**Rattus norvegicus Tmem256, Transmembrane protein 256**

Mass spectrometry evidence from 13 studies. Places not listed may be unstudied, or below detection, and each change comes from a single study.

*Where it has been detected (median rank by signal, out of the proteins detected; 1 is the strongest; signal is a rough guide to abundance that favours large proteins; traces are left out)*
- atrial cardiomyocytes [#1100 of 4400 (1 study)]
- INS-1E cells [#2000 of 10000 (1 study)]
- heart [#1400 of 4400 (2 studies, 1100 to 1800)]
- primary hepatocytes [#1200 of 2200 (1 study)]
- heart left ventricle [#1600 of 3900 (1 study)]
- Sertoli cells [#1800 of 4400 (1 study)]
- cardiomyocytes [#1900 of 4000 (1 study)]
- skeletal muscle [#2200 of 3400 (1 study)]
- bone marrow mesenchymal stromal cells [#3300 of 7300 (1 study)]
- lung [#3000 of 5100 (1 study)]
- INS-1 cells [#3200 of 4600 (1 study)]

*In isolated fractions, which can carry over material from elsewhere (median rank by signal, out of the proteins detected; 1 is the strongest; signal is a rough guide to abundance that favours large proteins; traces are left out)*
- INS-1E cells, nucleus [#740 of 9300 (1 study)]
- INS-1E cells, membranes [#1200 of 9300 (1 study)]

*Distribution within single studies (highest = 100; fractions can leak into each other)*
- kidney 100, skeletal muscle 29, lung 21, testis 9
- fractions of INS-1E cells: nucleus 100, membranes 31, whole 22

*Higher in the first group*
- angiotumoroid (tumor cells plus microvascular fragments) vs tumor cell spheroid [angiotumoroids of primary rat breast tumor cells co-cultured with adipose-derived microvascular fragments in low-attachment culture vs spheroids of primary rat breast tumor cells grown in low-attachment culture]: 2.1x (n=4)
- 3 days of differentiation vs undifferentiated myoblasts [membrane-enriched fraction of rat L6 myoblast cell line differentiated into myotubes]: 1.5x (n=3)
- 7-day myotubes vs undifferentiated myoblasts [membrane-enriched fraction of rat L6 myoblast cell line differentiated into myotubes]: 2.8x (n=3)

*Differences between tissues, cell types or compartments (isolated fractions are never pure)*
- nucleus vs total lysate [Rattus norvegicus INS-1E cells]: 4.4x higher (n=3)
- lung vs kidney [Rattus norvegicus]: 4.9x lower (n=4)
- leg muscle vs kidney [Rattus norvegicus]: 3x lower (n=4)
- testis vs kidney [Rattus norvegicus]: 9.9x lower (n=4)